# Daphnia magna APZ42_012706 (Peptidylprolyl isomerase)

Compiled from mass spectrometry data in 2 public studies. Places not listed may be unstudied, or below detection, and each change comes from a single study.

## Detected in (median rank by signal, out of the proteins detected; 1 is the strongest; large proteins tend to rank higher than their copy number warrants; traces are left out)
* whole body	#110 of 4400 (1 study)
* gut	#160 of 5000 (1 study)
* whole organism	#360 of 2300 (1 study)